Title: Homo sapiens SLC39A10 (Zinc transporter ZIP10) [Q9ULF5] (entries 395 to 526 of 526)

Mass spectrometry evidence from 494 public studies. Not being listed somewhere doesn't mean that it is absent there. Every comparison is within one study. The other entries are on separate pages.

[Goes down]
cultured human cells | covalent PIN1 inhibitor CL71 vs DMSO | 1.3-fold (n=2)
conditioned medium of human DiFi colorectal cancer cells | 3D bioreactor vs 2D plate culture, supermeres | 7.8-fold (n=3)
embryoid bodies differentiated from human hi12 iPSCs vs human hi12 induced pluripotent stem cells | embryoid bodies vs iPSCs | 1.9-fold (n=3)
crude chromatin fraction of human HEK293 cells | heat shock vs control | 1.6-fold (n=3)
crude chromatin fraction of human HEK293 cells | heat shock followed by recovery vs control | 1.6-fold (n=3)
human HEK293 cells | COX6B1 knockout vs wild type | 1.7-fold (n=3)
human HEK293T cells | chronic heat stress 39 °C for 4 days vs 37 °C, Hsp90α knockout | 1.7-fold (n=3)
human HEK293T cells | FOXRED1 knockout vs wild type | 1.6-fold (n=3)
human HEK293T cells | MG132 vs DMSO in complete medium | 2.3-fold (n=4)
human HEK293T cells | MG132 vs DMSO in cysteine-free medium | 1.8-fold (n=4)
CD34-positive hematopoietic stem cells from mobilized peripheral blood of healthy donors, expanded in vitro | 14 days on 2D polystyrene vs day 0 | 1.7-fold (n=4)
CD34-positive hematopoietic stem cells from mobilized peripheral blood of healthy donors, expanded in vitro | 14 days on 3D PDMS scaffolds vs day 0 | 1.8-fold (n=4)
human HepG2 hepatoma cells | diclofenac plus interleukin-6 vs interleukin-6 alone | 1.8-fold (n=3)
human HepG2 hepatoma cells | diclofenac vs DMSO vehicle | 1.7-fold (n=3)
human HFFF-TERT fibroblasts | vaccinia virus 12 h vs 18 h mock | 1.4-fold (n=3)
human HFFF-TERT fibroblasts | vaccinia virus 18 h vs 18 h mock | 1.4-fold (n=3)
human HFFF-TERT fibroblasts, cell-surface glycoprotein enrichment | vaccinia virus infection (18 h) vs mock | 2.5-fold (n=2)
serum-free conditioned medium of human HTB94 chondrosarcoma cells | ADAM15 siRNA knockdown vs non-targeting control siRNA | 2.2-fold (n=3)
human Huh7 hepatoma cells | MERS-CoV infection (24 h) vs mock | 1.3-fold (n=3)
induced hepatocytes differentiated from human iPSCs in culture vs human induced pluripotent stem cells | induced hepatocytes vs iPSCs, both control | 6.8-fold (n=5)
H9 human embryonic stem cells differentiating into induced neurons by NGN2 induction | day 1 vs day 0 of neuronal differentiation | 1.9-fold (n=2)
H9 human embryonic stem cells differentiating into induced neurons by NGN2 induction | day 2 vs day 0 of neuronal differentiation | 1.5-fold (n=2)
small extracellular vesicles from the supernatant of human iPSC-derived astrocytes | JC polyomavirus infection (day 28) vs mock infection | 2.3-fold (n=4)
human iPSC-derived cardiomyocytes | day 60 vs day 5 of maturation, cTnC D65A mutant | quantified only in D65A day 5 (n=3)
human jejunal enteroids derived from adult stem cells | apical-out suspension culture vs Matrigel culture, both in differentiation medium for 6 days | quantified only in Matrigel enteroids (n=4)
human JeKo-1 mantle cell lymphoma cells with CRISPR activation | CTL019 CAR-T cells (3 days) vs no CAR-T cells, non-targeting control | 2.4-fold (n=3)
human K562 chronic myeloid leukemia cells and their imatinib-resistant derivative ImR | imatinib-resistant ImR vs parental K562, both drug-free | 1.3-fold (n=4)
immortalized human KM155C25 skeletal muscle satellite cells | differentiation day 3 (72 h) vs proliferating myoblasts (day -1) | 1.5-fold (n=3)
immortalized human KM155C25 skeletal muscle satellite cells | differentiation day 4 (96 h) vs proliferating myoblasts (day -1) | 1.7-fold (n=3)
human LNCaP cells | compound T (48 h) vs DMSO | 1.8-fold (n=3)
membrane proteins from human lung adenocarcinoma cell lines | CL1-5 cell line vs CL1-0 cell line | 2.9-fold (n=3)
serum-free culture medium of human MDA-MB-231 breast cancer cells | palbociclib (7 days) vs DMSO | 1.8-fold (n=3)
human MDA-MB-231 triple-negative breast cancer cells | TR-57 (150 nM, 48 h) vs DMSO vehicle | 1.6-fold (n=11)
human MDA-MB-231 triple-negative breast cancer cells | radioresistant vs parental (radiosensitive) | 1.7-fold (n=3)
human MOLM-14 acute myeloid leukemia cells | 100 nM crenolanib vs DMSO control | 1.7-fold (n=3)
extracellular vesicles secreted by human MOLM-14 acute myeloid leukemia cells | 100 nM crenolanib vs DMSO control | 1.3-fold (n=3)
extracellular vesicles secreted by human MOLM-14 acute myeloid leukemia cells | 10 nM crenolanib plus 50 nM HPI-1 vs DMSO control | 1.3-fold (n=3)
human OMM2.5 uveal melanoma cells expressing Cas9 with a doxycycline-inducible CDS2 sgRNA | doxycycline-induced CDS2 knockout vs DMSO vehicle | 1.4-fold (n=3)
human PANC-1 pancreatic carcinoma cells | vvDD-IL15 vaccinia virus infection vs mock | 1.3-fold (n=4)
human PANC-1 pancreatic carcinoma cells | vvDD-IL2 vaccinia virus infection vs mock | 1.3-fold (n=4)
pancreatic cells differentiated in vitro from human embryonic stem cell line HUES8 | day 59 duct-like organoids vs day 13 pancreatic progenitors | 1.4-fold (n=3)
conditioned medium of human pancreatic stellate cells | crenolanib vs PDGFB | 4.7-fold (n=3)
human SEM B-cell acute lymphoblastic leukemia cells carrying an auxin-inducible degron on CTCF | CTCF degradation by IAA (48 h) vs untreated | 1.3-fold (n=3)
in vitro differentiated human SGBS adipocytes | 10 µM TBBPA vs DMSO (8 days) | 1.6-fold (n=4)
human SUM159 breast cancer cells | MZ1-resistant vs parental | 2.5-fold (n=4)
human SW620 colorectal adenocarcinoma cells vs human SW480 colorectal adenocarcinoma cells | SW620 vs SW480 cells | 1.6-fold (n=3)
human naive pluripotent stem cells differentiated in 2D culture toward trophectoderm | 2% DMSO vs N2B27 medium without DMSO | 2-fold
human U1 promonocytic cells latently infected with HIV-1 | DON vs untreated | 1.4-fold (n=3)
human U1 promonocytic cells latently infected with HIV-1 | DON plus prostratin vs untreated | 1.4-fold (n=3)
human U937 promonocytic cells | DON plus prostratin vs untreated | 1.4-fold (n=3)
human WERI-RB1 retinoblastoma cells | etoposide-resistant WERI-ETOR vs parental WERI-RB1 | 1.6-fold (n=5)

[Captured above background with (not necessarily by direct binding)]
anti-HA pull-downs from human A549 cells constitutively expressing HA-tagged proteins | HA-calnexin pull-down vs HA tag alone, mock-infected | quantified only in CNX mock (n=4)
anti-His pull-downs from human A549 lung carcinoma cells transfected with GFP-His-tagged constructs | NCAP-GFP-His pull-down vs GFP-His alone, both untreated | 2.4-fold (n=3)
PhastID proximity-labeling streptavidin pull-downs from human A549 cells | wild-type KRAS PhastID pull-down vs no-bait control | 470-fold (n=3)
PhastID proximity-labeling streptavidin pull-downs from human A549 cells | KRAS G12C PhastID pull-down vs no-bait control | 810-fold (n=3)
PhastID proximity-labeling streptavidin pull-downs from human A549 cells | KRAS G12D PhastID pull-down vs no-bait control | 410-fold (n=3)
PhastID proximity-labeling streptavidin pull-downs from human A549 cells | KRAS G12V PhastID pull-down vs no-bait control | 210-fold (n=3)
streptavidin pull-downs of biotinylated proteins from CD9-knockout human A549 lung epithelial cells | CD9-TurboID vs cytosolic TurboID, 30 min biotin | quantified only in CD9 uninfected 30 min (n=3)
streptavidin pull-downs of biotinylated proteins from CD9-knockout human A549 lung epithelial cells | CD9-TurboID vs cytosolic TurboID, 60 min biotin | quantified only in CD9 uninfected 60 min (n=3)
streptavidin pull-downs of biotinylated proteins from CD9-knockout human A549 lung epithelial cells | CD9-TurboID vs cytosolic TurboID, 240 min biotin | quantified only in CD9 uninfected 240 min (n=3)
streptavidin pull-downs of surface proximity-biotinylated proteins from human BLM melanoma cells | anti-PD-L1 proximity biotinylation pull-down vs IgG1 isotype control | 3.2-fold (n=3)
StcE E447D mucin pull-downs from human Capan-2 pancreatic cancer cell lysate vs human Capan-2 pancreatic cancer cell lysate | StcE E447D pull-down vs unenriched lysate | 960-fold (n=3)
streptavidin pull-downs from human cells expressing MyrPalm-BirA* | biotin vs no biotin in MyrPalm-BirA* cells | quantified only in MyrPalm plus biotin (n=4)
streptavidin pull-downs from human cells expressing MyrPalm-BirA* vs streptavidin pull-downs from human cells expressing BirA* | MyrPalm-BirA* with biotin vs non-targeted BirA* | quantified only in MyrPalm plus biotin (n=3)
streptavidin pull-downs from sucrose-gradient fractions of human cells expressing MyrPalm-BirA* | biotin vs no biotin in MyrPalm-BirA* cells | quantified only in MyrPalm plus biotin (n=3)
streptavidin pull-downs from sucrose-gradient fractions of human cells expressing MyrPalm-BirA* vs streptavidin pull-downs from sucrose-gradient fractions of human cells expressing BirA* | MyrPalm-BirA* with biotin vs non-targeted BirA* | quantified only in MyrPalm plus biotin (n=2)
avidin pull-downs from cultured human epithelial cells surface-labelled on ice | furan-biotin BF with NBS oxidation vs DMSO only | quantified only in BF + NBS (n=3)
anti-FLAG pull-downs from human HaCaT keratinocytes expressing FLAG-tagged dengue virus envelope protein | wild-type envelope pull-down vs control pull-down | quantified only in HaCaT WT E (n=3)
anti-FLAG pull-downs from human HaCaT keratinocytes expressing FLAG-tagged dengue virus envelope protein | E273T envelope pull-down vs control pull-down | quantified only in HaCaT E273T (n=3)
BirA*-FLAG bait BioID streptavidin pull-downs from human Flp-In T-REx 293 cells | Kir2.1 wild-type BioID vs transmembrane control BioID | 26-fold (n=3)
BirA*-FLAG bait BioID streptavidin pull-downs from human Flp-In T-REx 293 cells | Kir2.1 Δ314-315 mutant BioID vs transmembrane control BioID | 4.1-fold (n=3)
GFP-Trap pull-downs from human HEK-293 T-REx Flp-In cells | GFP-METTL9 pull-down vs GFP alone | quantified only in GFP-METTL9 (n=3)
streptavidin pull-downs from human Flp-In T-REx HEK293 cells expressing BirA* fusion proteins, treated with tetracycline and biotin | EPHB6-BirA*-FLAG pull-down vs YFP-BirA*-FLAG control | 29-fold (n=3)
streptavidin pull-downs of biotinylated proteins from human HEK293 cells | APEX2-CFTR WT pull-down vs non-transfected cells | quantified only in APEX2-CFTR WT (n=3)
streptavidin pull-downs of biotinylated proteins from human HEK293 cells | TurboID-CFTR WT pull-down vs non-transfected cells | quantified only in TurboID-CFTR WT (n=4)
Strep-Tactin pull-downs from human HEK293 Jump-In cells expressing Strep-HA tagged bait | SLC6A8 wild-type pull-down vs GFP alone | quantified only in SLC6A8 WT (n=2)
streptavidin pull-downs of miniTurbo proximity labelling in human Flp-In T-REx 293 cells | LYN-miniTurbo pull-down vs GFP-miniTurbo, both DMSO | 3.2-fold (n=3)
streptavidin pull-downs of biotinylated proteins from human Flp-In T-REx 293 cells expressing TurboID fusions | TurboID-TMEM192 vs cytosolic TurboID-NES, both after starvation and replenishment | quantified only in TMEM192 replenished (n=3)
human 293T cells | organic solvent extraction followed by Ti4+-IMAC capture vs total cell lysate | quantified only in Ti4+-IMAC capture (n=3)
cell surface of human 293T cells | biotinylated glycoproteins vs non-biotinylated background, parental cells | 1500-fold (n=4)
cell surface of human 293T cells | biotinylated glycoproteins vs non-biotinylated background, TECPR2 mutant cells | 1100-fold (n=4)
streptavidin pull-downs from human HEK293T cells | miniTurbo-CSNK1G1 (30 min biotin) vs miniTurbo-V5 alone (60 min biotin) | quantified only in CK1γ1 bait (n=3)
NeutrAvidin pull-downs of clicked lipid-probe-labelled proteins from human HEK293T cells | YnPal probe vs palmitic acid control | quantified only in YnPal wild type (n=2)
anti-GFP BiCAP pull-downs from human HEK293T cells co-expressing V1 and V2 constructs | FAM134B BiCAP pull-down vs control vector pull-down, both with Torin 1 | quantified only in FAM134B Torin (n=3)
acyl-biotin exchange pull-downs from human HEK293T cells | with hydroxylamine vs without hydroxylamine | 4-fold (n=2)
anti-FLAG pull-downs from human HEK293T cells co-expressing PLD3 and FICD | PLD3-FLAG pull-down vs untagged PLD3 control | quantified only in PLD3-FLAG bait (n=3)
anti-FLAG pull-downs from human HEK293T cells | NUDT5-3xFlag pull-down vs untagged control pull-down | 2.1-fold (n=3, technical repeats)
streptavidin pull-downs from human HEK293 T-REx cells expressing BirA*-FLAG fusions, induced with tetracycline and treated with biotin | EPHA2-BirA*-FLAG BioID vs YFP-BirA*-FLAG control | 27-fold (n=3)
anti-FLAG pull-downs from human Huh7 cells expressing FLAG-tagged dengue virus envelope protein | wild-type envelope pull-down vs control pull-down | quantified only in Huh7 WT E (n=3)
anti-FLAG pull-downs from human Huh7 cells expressing FLAG-tagged dengue virus envelope protein | E273T envelope pull-down vs control pull-down | quantified only in Huh7 E273T (n=3)
streptavidin pull-downs from patient-derived glioblastoma culture U3017MG | surface-biotinylated capture vs control capture, hypoxia | quantified only in Surface hypoxia (n=3)
streptavidin pull-downs from patient-derived glioblastoma culture U3017MG | endocytosed biotinylated capture vs control capture, hypoxia | quantified only in Endocytosed hypoxia (n=3)
StcE E447D mucin pull-downs from human SK-BR-3 breast cancer cell lysate vs human SK-BR-3 breast cancer cell lysate | StcE E447D pull-down vs unenriched lysate | 2300-fold (n=3)
immunoprecipitates from human THP-1 monocytic cell lysates | SORL1 pull-down vs IgG control | 39-fold (n=2)

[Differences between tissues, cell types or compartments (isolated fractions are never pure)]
Homo sapiens cardiac progenitor cells extracellular vesicles | P1 subpopulation vs unfractionated bulk sEVs | 6.8-fold higher (n=4)
small extracellular vesicles from human cardiac progenitor cell cultures, SEC-separated | P1 vs P2 subpopulation | 14-fold higher (n=4)
Homo sapiens CD4+ T cells | membrane/organelle fraction vs cytosol, resting cells | 1.6-fold higher (n=3)
Homo sapiens cerebrospinal fluid | extracellular vesicles vs input CSF | 7.1-fold lower (n=2, technical repeats)
Homo sapiens | cultured fibroblasts vs cultured keratinocytes | 4.6-fold lower (n=5)
laser-microdissected epithelial cells from human fallopian tube lesions and high-grade serous carcinoma | FOXJ1-positive vs FOXJ1-negative epithelium | 1.8-fold lower (n=25)
Homo sapiens | fibroblasts vs iPSCs | 2-fold lower (n=3)
human HEK293T cells expressing cleavable epitope-tagged REEP5 | microsomes vs cell lysate | 2-fold higher (n=3)
human HEK293T cells expressing cleavable epitope-tagged SEC61b | microsomes vs cell lysate | 1.5-fold higher (n=3)
Homo sapiens | HT-29 cells vs iPSCs | 2.4-fold lower (n=3)
Homo sapiens | hiPS cells vs HEK293 cells, both carrying inducible KRAB-dCas9 | 5.5-fold higher (n=3)
extracellular vesicles from conditioned medium of human Jurkat cells | 30,000 g pellet vs 10,000 g pellet | 2.1-fold higher (n=3)
extracellular vesicles from conditioned medium of human Jurkat cells | 100,000 g pellet vs 10,000 g pellet | 4.1-fold higher (n=3)
Homo sapiens | KURAMOCHI vs OVSAHO cells | 1.6-fold lower (n=6)
extracellular vesicles from human MDA-MB-231 breast cancer cells | MoVes vs small EVs | 3-fold lower (n=3)
human neural stem cells | nucleus vs cytosol | 1.9-fold higher (n=4)
Homo sapiens | RKO cells vs iPSCs | 1.8-fold lower (n=3)
Homo sapiens cell surface | RS4;11 B-ALL cells vs EBV B lymphoblastoid cells | 2.1-fold higher (n=3)
Homo sapiens trophectoderm stem cells | extracellular vesicles vs whole cell lysate | quantified only in EVs (n=6)

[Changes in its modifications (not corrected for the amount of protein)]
K60 acetylation (Q9ULF5): human HAP1 cells | HDAC3 knockout with catalytically inactive HDAC3 vs wild type | 1.9-fold higher (n=3)
S539 phosphorylation (Q9ULF5): human OVCAR5 ovarian cancer cells | cisplatin for 24 h vs untreated, V5 control cells | 3.9-fold lower (n=4)
S539 phosphorylation (Q9ULF5): human PANC-1 pancreatic carcinoma cells | vvDD-IL2 vaccinia virus infection vs mock | 1.8-fold lower (n=4)
S570 phosphorylation (Q9ULF5): human OVCAR5 ovarian cancer cells | cisplatin for 24 h vs untreated, V5-CT45 cells | 2.7-fold higher (n=4)
S591 phosphorylation (Q9ULF5): human 5637 bladder cancer cells | hypoxia and glucose deprivation vs normoxia and glucose-replete | 2.4-fold higher (n=3)
S591 phosphorylation (Q9ULF5): human MCF-7 breast cancer cells | FGF4 (1 h) vs untreated | 2-fold lower (n=3)
S591 phosphorylation (Q9ULF5): human pluripotent stem cells differentiating into cerebral organoids | 8 days vs 0 min of differentiation | 1.4-fold higher (n=4)
T536 phosphorylation (Q9ULF5): human A549 cells | HBSS starvation (1 h) vs fed DMEM | 1.8-fold higher (n=6)
T536 phosphorylation (Q9ULF5): human RPE1 epithelial cells | DYRK1B-SFB overexpression (doxycycline, 36 h) vs DYRK1B control line | 1.3-fold higher (n=2)
T536 phosphorylation (Q9ULF5): human RPE-1 retinal pigment epithelial cells | kinase-dead DYRK1A(K188R)-SFB vs wild-type DYRK1A-SFB overexpression | 1.4-fold lower (n=4)
T540 phosphorylation (Q9ULF5): human BL-2 Burkitt lymphoma cells | 30 min anti-IgM stimulation vs unstimulated, both with DMSO solvent | 1.8-fold lower (n=2)
T540 phosphorylation (Q9ULF5): human D425 medulloblastoma cells | Prostetin (250 nM, 1 h) vs DMSO, both stimulated with bFGF | 4.4-fold lower (n=3)
T540 phosphorylation (Q9ULF5): human RPE-1 retinal pigment epithelial cells | DYRK1A(WT)-SFB overexpression vs parental | 1.5-fold higher (n=4)
T540 phosphorylation (Q9ULF5): human RPE-1 retinal pigment epithelial cells | kinase-dead DYRK1A(K188R)-SFB vs wild-type DYRK1A-SFB overexpression | 1.7-fold lower (n=4)
T540 phosphorylation (Q9ULF5): human skin-derived mast cells cultured from skin | SCF (8 min) vs untreated | 5.8-fold lower (n=3)
T540 phosphorylation (Q9ULF5): human skin-derived mast cells cultured from foreskin tissue | SCF (8 min) vs untreated | 5.8-fold lower (n=3)
T540 phosphorylation (Q9ULF5): human pluripotent stem cells differentiating into cerebral organoids | 4 days vs 0 min of differentiation | 2-fold higher (n=4)
T540 phosphorylation (Q9ULF5): human pluripotent stem cells differentiating into cerebral organoids | 8 days vs 0 min of differentiation | 2.9-fold higher (n=4)
T553 phosphorylation (Q9ULF5): human ML-1 cells | 10% serum (10 min) vs untreated | 1.6-fold lower (n=4)